**Os06g0103400, Os06g0103400 protein in Oryza sativa [Q8H632]**

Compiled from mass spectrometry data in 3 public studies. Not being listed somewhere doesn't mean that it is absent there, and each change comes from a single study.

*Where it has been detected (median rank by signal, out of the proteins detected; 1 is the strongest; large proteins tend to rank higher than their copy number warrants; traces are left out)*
- leaf; rank 3200 of 8200 (2 studies, 1500 to 4900)
- shoot (Oryza sativa with Rhizoctonia solani); rank 2700 of 4300 (1 study)
- shoot; rank 2800 of 4300 (1 study)